# TG 14:0_16:0_22:5

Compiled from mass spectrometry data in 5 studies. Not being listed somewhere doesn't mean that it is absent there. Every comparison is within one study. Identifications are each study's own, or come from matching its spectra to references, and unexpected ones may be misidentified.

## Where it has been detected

subcutaneous adipose tissue (Homo sapiens) — 1 study
visceral adipose tissue (Homo sapiens) — 1 study
U2OS cells (Homo sapiens) — 1 study
retina (Mus musculus) — 1 study
CD8+ T cells (Mus musculus) — 1 study
mPDAC1 cells (Mus musculus) — 1 study
pancreatic cancer cells (Mus musculus) — 1 study

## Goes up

subcutaneous white adipose tissue pools from humans | obese vs lean, subcutaneous depot | 3x (n=3)
human U2OS osteosarcoma cells expressing Dmr-PERK | dimerizer (8 h) vs untreated | 2x (n=3)
human U2OS osteosarcoma cells expressing Dmr-PERK | dimerizer (24 h) vs untreated | 3.1x (n=3)

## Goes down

KrasG12D; Trp53-null mouse pancreatic ductal adenocarcinoma cells (mPDAC1) cultured in RPMI-1640 | lipid-depleted vs lipid-replete serum, in RPMI | 2.9x (n=3)
KrasG12D; Trp53-null mouse pancreatic ductal adenocarcinoma cells (mPDAC1) cultured in TIFM | lipid-depleted vs lipid-replete serum, in TIFM | 8.8x (n=3)
KrasG12D; Trp53-null mouse pancreatic ductal adenocarcinoma cells (mPDAC1) cultured in TIFM supplemented with 1.149 mM arginine | lipid-depleted vs lipid-replete serum, in TIFM + arginine | 3.7x (n=3)